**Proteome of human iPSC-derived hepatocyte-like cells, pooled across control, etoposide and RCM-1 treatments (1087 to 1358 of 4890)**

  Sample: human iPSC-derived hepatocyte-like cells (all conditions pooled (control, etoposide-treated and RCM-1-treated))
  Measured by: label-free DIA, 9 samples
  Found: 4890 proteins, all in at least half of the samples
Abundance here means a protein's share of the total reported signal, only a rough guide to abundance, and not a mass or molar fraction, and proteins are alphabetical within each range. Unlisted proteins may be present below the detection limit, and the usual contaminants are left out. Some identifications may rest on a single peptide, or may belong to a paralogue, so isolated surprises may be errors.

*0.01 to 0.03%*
4-aminobutyrate aminotransferase, mitochondrial (ABAT) [P80404]; Short/branched chain specific acyl-CoA dehydrogenase, mitochondrial (ACADSB) [P45954]; Acyl-coenzyme A thioesterase 9, mitochondrial (ACOT9) [Q9Y305]; Peroxisomal acyl-coenzyme A oxidase 1 (ACOX1) [Q15067]; Low molecular weight phosphotyrosine protein phosphatase (ACP1) [P24666]; Long-chain-fatty-acid--CoA ligase 1 (ACSL1) [P33121]; Activator of 90 kDa heat shock protein ATPase homolog 1 (AHSA1) [O95433]; Apoptosis-inducing factor 1, mitochondrial (AIFM1) [O95831]; Aldo-keto reductase family 1 member C2 (AKR1C2) [P52895]; Annexin A11 (ANXA11) [P50995]; Annexin A7 (ANXA7) [P20073]; DNA repair nuclease/redox regulator APEX1 (APEX1) [P27695]; Damage-control phosphatase ARMT1 (ARMT1) [Q9H993]; Argininosuccinate lyase (ASL) [P04424]; Plasma membrane calcium-transporting ATPase 4 (ATP2B4) [P23634]; ATP synthase F(0) complex subunit k, mitochondrial (ATP5MK) [Q96IX5].
V-type proton ATPase subunit B, brain isoform (ATP6V1B2) [P21281]; Beta-1,4-galactosyltransferase 1 (B4GALT1) [P15291]; Basal cell adhesion molecule (BCAM) [P50895]; Dehydrogenase/reductase SDR family member 6 (BDH2) [Q9BUT1]; Biliverdin reductase A (BLVRA) [P53004]; Calcium-binding protein 39 (CAB39) [Q9Y376]; Calcium/calmodulin-dependent protein kinase type II subunit delta (CAMK2D) [Q13557]; Cysteine--tRNA ligase, cytoplasmic (CARS1) [P49589]; CD99 antigen (CD99) [P14209]; Cadherin-1 (CDH1) [P12830]; Claudin-1 (CLDN1) [O95832]; Clusterin (CLU) [P10909]; N-acylneuraminate cytidylyltransferase (CMAS) [Q8NFW8]; 2',3'-cyclic-nucleotide 3'-phosphodiesterase (CNP) [P09543]; Collagen alpha-1(V) chain (COL5A1) [P20908]; Oxygen-dependent coproporphyrinogen-III oxidase, mitochondrial (CPOX) [P36551].
Carboxypeptidase Q (CPQ) [Q9Y646]; Casein kinase II subunit beta (CSNK2B) [P67870]; C-terminal-binding protein 1 (CTBP1) [Q13363]; Protein CutA (CUTA) [O60888]; N(G),N(G)-dimethylarginine dimethylaminohydrolase 1 (DDAH1) [O94760]; Desmin (DES) [P17661]; Dihydrolipoyl dehydrogenase, mitochondrial (DLD) [P09622]; DnaJ homolog subfamily C member 5 (DNAJC5) [Q9H3Z4]; Dipeptidase 1 (DPEP1) [P16444]; Dual specificity protein phosphatase 3 (DUSP3) [P51452]; Enoyl-CoA delta isomerase 1, mitochondrial (ECI1) [P42126]; EGF-like repeat and discoidin I-like domain-containing protein 3 (EDIL3) [O43854]; EF-hand domain-containing protein D2 (EFHD2) [Q96C19]; Eukaryotic translation initiation factor 3 subunit H (EIF3H) [O15372]; Eukaryotic translation initiation factor 3 subunit M (EIF3M) [Q7L2H7]; Eukaryotic translation initiation factor 4 gamma 2 (EIF4G2) [P78344].
Elongin-C (ELOC) [Q15369]; ER membrane protein complex subunit 1 (EMC1) [Q8N766]; Echinoderm microtubule-associated protein-like 4 (EML4) [Q9HC35]; Endonuclease domain-containing 1 protein (ENDOD1) [O94919]; Ectonucleotide pyrophosphatase/phosphodiesterase family member 1 (ENPP1) [P22413]; Epidermal growth factor receptor kinase substrate 8-like protein 2 (EPS8L2) [Q9H6S3]; Ergosterol biosynthetic protein 28 homolog (ERG28) [Q9UKR5]; Endoplasmic reticulum metallopeptidase 1 (ERMP1) [Q7Z2K6]; RNA-binding protein EWS (EWSR1) [Q01844]; Fibrillin-1 (FBN1) [P35555]; Peptidyl-prolyl cis-trans isomerase FKBP9 (FKBP9) [O95302]; Far upstream element-binding protein 1 (FUBP1) [Q96AE4]; Far upstream element-binding protein 3 (FUBP3) [Q96I24]; RNA-binding protein FXR1 (FXR1) [P51114]; Glucose-6-phosphate 1-dehydrogenase (G6PD) [P11413]; N-acetylgalactosamine-6-sulfatase (GALNS) [P34059].
Polypeptide N-acetylgalactosaminyltransferase 2 (GALNT2) [Q10471]; Golgi apparatus protein 1 (GLG1) [Q92896]; Guanine nucleotide-binding protein G(q) subunit alpha (GNAQ) [P50148]; Vesicle transport protein GOT1B (GOLT1B) [Q9Y3E0]; GrpE protein homolog 1, mitochondrial (GRPEL1) [Q9HAV7]; Glycogen [starch] synthase, muscle (GYS1) [P13807]; 3-hydroxyisobutyryl-CoA hydrolase, mitochondrial (HIBCH) [Q6NVY1]; Hydroxymethylglutaryl-CoA lyase, mitochondrial (HMGCL) [P35914]; Basement membrane-specific heparan sulfate proteoglycan core protein (HSPG2) [P98160]; Isocitrate dehydrogenase [NAD] subunit beta, mitochondrial (IDH3B) [O43837]; Isopentenyl-diphosphate Delta-isomerase 1 (IDI1) [Q13907]; Insulin-like growth factor 2 mRNA-binding protein 3 (IGF2BP3) [O00425]; 2-hydroxyacyl-CoA lyase 2 (ILVBL) [A1L0T0]; Importin-5 (IPO5) [O00410]; Importin-7 (IPO7) [O95373]; Inositol-3-phosphate synthase 1 (ISYNA1) [Q9NPH2].
Integrin alpha-3 (ITGA3) [P26006]; Integrin alpha-V (ITGAV) [P06756]; Integral membrane protein 2B (ITM2B) [Q9Y287]; Kinesin-1 heavy chain (KIF5B) [P33176]; Kinectin (KTN1) [Q86UP2]; Ragulator complex protein LAMTOR4 (LAMTOR4) [Q0VGL1]; Leucine--tRNA ligase, cytoplasmic (LARS1) [Q9P2J5]; L-lactate dehydrogenase A-like 6B (LDHAL6B) [Q9BYZ2]; Lysosomal cobalamin transport escort protein LMBD1 (LMBRD1) [Q9NUN5]; LIM and cysteine-rich domains protein 1 (LMCD1) [Q9NZU5]; Lipase maturation factor 2 (LMF2) [Q9BU23]; Lon protease homolog, mitochondrial (LONP1) [P36776]; Protein-lysine 6-oxidase (LOX) [P28300]; Lysophospholipid acyltransferase 5 (LPCAT3) [Q6P1A2]; U6 snRNA-associated Sm-like protein LSm8 (LSM8) [O95777]; Microtubule-actin cross-linking factor 1, isoforms 1/2/3/4/5 (MACF1) [Q9UPN3].
Protein mago nashi homolog 2 (MAGOHB) [Q96A72]; Protein MAL2 (MAL2) [Q969L2]; Dual specificity mitogen-activated protein kinase kinase 2 (MAP2K2) [P36507]; Mitogen-activated protein kinase 14 (MAPK14) [Q16539]; Mitogen-activated protein kinase 3 (MAPK3) [P27361]; Myristoylated alanine-rich C-kinase substrate (MARCKS) [P29966]; Methionine--tRNA ligase, cytoplasmic (MARS1) [P56192]; Malignant T-cell-amplified sequence 1 (MCTS1) [Q9ULC4]; Helicase MOV-10 (MOV10) [Q9HCE1]; C-type mannose receptor 2 (MRC2) [Q9UBG0]; Cytochrome b (MT-CYB) [P00156]; C-1-tetrahydrofolate synthase, cytoplasmic (MTHFD1) [P11586]; Interferon-induced GTP-binding protein Mx1 (MX1) [P20591]; Alpha-N-acetylgalactosaminidase (NAGA) [P17050]; N-acetylneuraminate-9-phosphate synthase (NANS) [Q9NR45]; NADH dehydrogenase [ubiquinone] 1 beta subcomplex subunit 10 (NDUFB10) [O96000].
Nectin-2 (NECTIN2) [Q92692]; E3 ubiquitin-protein ligase NEDD4-like (NEDD4L) [Q96PU5]; Nidogen-2 (NID2) [Q14112]; NAD(P) transhydrogenase, mitochondrial (NNT) [Q13423]; NPC intracellular cholesterol transporter 2 (NPC2) [P61916]; Vesicle-fusing ATPase (NSF) [P46459]; NSFL1 cofactor p47 (NSFL1C) [Q9UNZ2]; ADP-sugar pyrophosphatase (NUDT5) [Q9UKK9]; Nuclear pore complex protein Nup98-Nup96 (NUP98) [P52948]; Occludin (OCLN) [Q16625]; Ubiquitin thioesterase OTUB1 (OTUB1) [Q96FW1]; Succinyl-CoA:3-ketoacid coenzyme A transferase 1, mitochondrial (OXCT1) [P55809]; Polyadenylate-binding protein-interacting protein 1 (PAIP1) [Q9H074]; Serine/threonine-protein kinase PAK 2 (PAK2) [Q13177]; Bifunctional 3'-phosphoadenosine 5'-phosphosulfate synthase 1 (PAPSS1) [O43252]; Pre-B-cell leukemia transcription factor-interacting protein 1 (PBXIP1) [Q96AQ6].
PDZ and LIM domain protein 5 (PDLIM5) [Q96HC4]; Astrocytic phosphoprotein PEA-15 (PEA15) [Q15121]; Podocalyxin (PODXL) [O00592]; GDP-fucose protein O-fucosyltransferase 1 (POFUT1) [Q9H488]; Lysosomal thioesterase PPT2 (PPT2) [Q9UMR5]; cAMP-dependent protein kinase type I-alpha regulatory subunit (PRKAR1A) [P10644]; Protein PRRC1 (PRRC1) [Q96M27]; Proteasome subunit beta type-7 (PSMB7) [Q99436]; 26S proteasome regulatory subunit 8 (PSMC5) [P62195]; 26S proteasome non-ATPase regulatory subunit 14 (PSMD14) [O00487]; 26S proteasome non-ATPase regulatory subunit 4 (PSMD4) [P55036]; Prostaglandin-H2 D-isomerase (PTGDS) [P41222]; Poliovirus receptor (PVR) [P15151]; Putative Ras-related protein Rab-1C (RAB1C) [Q92928]; Ras-related protein Rab-3B (RAB3B) [P20337]; Ras-related protein Rab-3D (RAB3D) [O95716].
Ras-related protein Rap-2b (RAP2B) [P61225]; Reticulocalbin-2 (RCN2) [Q14257]; All-trans-retinol 13,14-reductase (RETSAT) [Q6NUM9]; Oligoribonuclease, mitochondrial (REXO2) [Q9Y3B8]; RNA-binding protein RO60 (RO60) [P10155]; Large ribosomal subunit protein eL43 (RPL37A) [P61513]; Large ribosomal subunit protein eL38 (RPL38) [P63173]; Ras-related protein R-Ras (RRAS) [P10301]; RNA transcription, translation and transport factor protein (RTRAF) [Q9Y224]; RuvB-like 2 (RUVBL2) [Q9Y230]; Phosphatidylinositol-3-phosphatase SAC1 (SACM1L) [Q9NTJ5]; Secretory carrier-associated membrane protein 4 (SCAMP4) [Q969E2]; Stearoyl-CoA desaturase (SCD) [O00767]; Succinate dehydrogenase [ubiquinone] iron-sulfur subunit, mitochondrial (SDHB) [P21912]; Succinate dehydrogenase cytochrome b560 subunit, mitochondrial (SDHC) [Q99643]; Protein transport protein Sec24D (SEC24D) [O94855].
Splicing factor 3A subunit 3 (SF3A3) [Q12874]; Splicing factor 3B subunit 1 (SF3B1) [O75533]; Sideroflexin-3 (SFXN3) [Q9BWM7]; Sigma non-opioid intracellular receptor 1 (SIGMAR1) [Q99720]; Solute carrier family 15 member 4 (SLC15A4) [Q8N697]; Zinc transporter 7 (SLC30A7) [Q8NEW0]; High affinity copper uptake protein 1 (SLC31A1) [O15431]; Choline transporter-like protein 2 (SLC44A2) [Q8IWA5]; SRA stem-loop-interacting RNA-binding protein, mitochondrial (SLIRP) [Q9GZT3]; Spermine synthase (SMS) [P52788]; NHP2-like protein 1 (SNU13) [P55769]; Sorting nexin-5 (SNX5) [Q9Y5X3]; Sorting nexin-6 (SNX6) [Q9UNH7]; Serine/arginine-rich splicing factor 10 (SRSF10) [O75494]; Lupus La protein (SSB) [P05455]; FACT complex subunit SSRP1 (SSRP1) [Q08945].
Signal transducer and activator of transcription 1-alpha/beta (STAT1) [P42224]; Serine/threonine-protein kinase 26 (STK26) [Q9P289]; Serine-threonine kinase receptor-associated protein (STRAP) [Q9Y3F4]; Syntaxin-3 (STX3) [Q13277]; Inactive C-alpha-formylglycine-generating enzyme 2 (SUMF2) [Q8NBJ7]; Small ubiquitin-related modifier 3 (SUMO3) [P55854]; TAR DNA-binding protein 43 (TARDBP) [Q13148]; Tubulin-specific chaperone A (TBCA) [O75347]; Thy-1 membrane glycoprotein (THY1) [P04216]; Mitochondrial import inner membrane translocase subunit TIM44 (TIMM44) [O43615]; Calcium load-activated calcium channel (TMCO1) [Q9UM00]; Transmembrane protein 179B (TMEM179B) [Q7Z7N9]; Transmembrane protein 205 (TMEM205) [Q6UW68]; Transmembrane protein 214 (TMEM214) [Q6NUQ4]; Transmembrane protein 256 (TMEM256) [Q8N2U0]; Mitochondrial import receptor subunit TOM40 homolog (TOMM40) [O96008].
Torsin-1A-interacting protein 1 (TOR1AIP1) [Q5JTV8]; Tropomyosin beta chain (TPM2) [P07951]; Twinfilin-1 (TWF1) [Q12792]; Ubiquitin-conjugating enzyme E2 K (UBE2K) [P61086]; Ubiquitin-fold modifier 1 (UFM1) [P61960]; UDP-glucuronosyltransferase 2B7 (UGT2B7) [P16662]; UDP-glucuronosyltransferase 3A1 (UGT3A1) [Q6NUS8]; Cytochrome b-c1 complex subunit 9 (UQCR10) [Q9UDW1]; Vesicle-associated membrane protein-associated protein B/C (VAPB) [O95292]; Vacuolar protein sorting-associated protein 8 homolog (VPS8) [Q8N3P4]; WASH complex subunit 5 (WASHC5) [Q12768]; Xaa-Pro aminopeptidase 1 (XPNPEP1) [Q9NQW7]; Exportin-1 (XPO1) [O14980].

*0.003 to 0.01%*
Alpha-adducin (ADD1) [P35611]; Alpha-2-HS-glycoprotein (AHSG) [P02765]; Alpha-1,3/1,6-mannosyltransferase ALG2 (ALG2) [Q9H553]; AP-3 complex subunit beta-1 (AP3B1) [O00203]; Amyloid-beta precursor protein (APP) [P05067]; Arginase-2, mitochondrial (ARG2) [P78540]; Rho GTPase-activating protein 1 (ARHGAP1) [Q07960]; Actin-related protein 2/3 complex subunit 5 (ARPC5) [O15511]; V-type proton ATPase subunit G 1 (ATP6V1G1) [O75348]; Beta-2-microglobulin (B2M) [P61769]; Transcription factor BTF3 homolog 4 (BTF3L4) [Q96K17]; Caprin-1 (CAPRIN1) [Q14444]; Charged multivesicular body protein 1b (CHMP1B) [Q7LBR1]; Copine-3 (CPNE3) [O75131]; Alpha-crystallin B chain (CRYAB) [P02511]; Exportin-2 (CSE1L) [P55060]; Protein diaphanous homolog 1 (DIAPH1) [O60610]; Dynamin-2 (DNM2) [P50570]; 116 kDa U5 small nuclear ribonucleoprotein component (EFTUD2) [Q15029]; Eukaryotic translation initiation factor 2 subunit 2 (EIF2S2) [P20042]; Eukaryotic translation initiation factor 3 subunit C (EIF3C) [Q99613]; Band 4.1-like protein 3 (EPB41L3) [Q9Y2J2]; Oxaloacetate tautomerase FAHD1, mitochondrial (FAHD1) [Q6P587]; F-box only protein 6 (FBXO6) [Q9NRD1]; Galactocerebrosidase (GALC) [P54803]; Polypeptide N-acetylgalactosaminyltransferase 1 (GALNT1) [Q10472]; Lysosomal acid glucosylceramidase (GBA1) [P04062]; Stalled ribosome sensor GCN1 (GCN1) [Q92616].
Growth hormone-inducible transmembrane protein (GHITM) [Q9H3K2]; Histidine--tRNA ligase, cytoplasmic (HARS1) [P12081]; Homogentisate 1,2-dioxygenase (HGD) [Q93099]; Adenosine 5'-monophosphoramidase HINT2 (HINT2) [Q9BX68]; Hexokinase-2 (HK2) [P52789]; Hydroxysteroid dehydrogenase-like protein 2 (HSDL2) [Q6YN16]; Isocitrate dehydrogenase [NAD] subunit alpha, mitochondrial (IDH3A) [P50213]; Ras GTPase-activating-like protein IQGAP2 (IQGAP2) [Q13576]; Importin subunit alpha-6 (KPNA5) [O15131]; Delta(14)-sterol reductase LBR (LBR) [Q14739]; Alpha-mannosidase 2 (MAN2A1) [Q16706]; Macrophage migration inhibitory factor (MIF) [P14174]; N-acetyl-D-glucosamine kinase (NAGK) [Q9UJ70]; NADH dehydrogenase [ubiquinone] iron-sulfur protein 3, mitochondrial (NDUFS3) [O75489]; Nucleoside diphosphate kinase 3 (NME3) [Q13232]; BOS complex subunit NOMO1 (NOMO1) [Q15155]; Nucleoredoxin (NXN) [Q6DKJ4]; Protein-L-isoaspartate(D-aspartate) O-methyltransferase (PCMT1) [P22061]; Programmed cell death protein 10 (PDCD10) [Q9BUL8]; Programmed cell death protein 6 (PDCD6) [O75340]; Pyridoxal-dependent decarboxylase domain-containing protein 1 (PDXDC1) [Q6P996]; Profilin-2 (PFN2) [P35080]; Perilipin-2 (PLIN2) [Q99541]; GDP-fucose protein O-fucosyltransferase 2 (POFUT2) [Q9Y2G5]; 26S proteasome non-ATPase regulatory subunit 5 (PSMD5) [Q16401]; Prostaglandin E synthase (PTGES) [O14684]; Large ribosomal subunit protein eL29 (RPL29) [P47914]; Ribosome maturation protein SBDS (SBDS) [Q9Y3A5].
SEC23-interacting protein (SEC23IP) [Q9Y6Y8]; Serpin B6 (SERPINB6) [P35237]; Sodium-coupled neutral amino acid symporter 1 (SLC38A1) [Q9H2H9]; SAFB-like transcription modulator (SLTM) [Q9NWH9]; Beta-2-syntrophin (SNTB2) [Q13425]; Stomatin-like protein 2, mitochondrial (STOML2) [Q9UJZ1]; Transmembrane protein 106B (TMEM106B) [Q9NUM4]; Quinone oxidoreductase PIG3 (TP53I3) [Q53FA7]; Thioredoxin, mitochondrial (TXN2) [Q99757]; Valine--tRNA ligase (VARS1) [P26640]; Vitamin K epoxide reductase complex subunit 1-like protein 1 (VKORC1L1) [Q8N0U8].